== Hordeum vulgare A0A287JQB4 – Calreticulin ==

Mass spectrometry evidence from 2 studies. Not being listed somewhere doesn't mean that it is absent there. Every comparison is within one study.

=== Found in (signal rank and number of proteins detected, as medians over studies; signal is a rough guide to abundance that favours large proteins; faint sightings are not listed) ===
* root — rank 64 of 1900 (1 study)
* shoot — rank 65 of 1800 (1 study)
* root tip — rank 670 of 3900 (1 study)

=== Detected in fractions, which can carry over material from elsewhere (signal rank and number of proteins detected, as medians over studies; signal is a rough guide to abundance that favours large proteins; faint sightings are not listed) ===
* root tip, chromosome-depleted fraction — rank 760 of 4200 (1 study)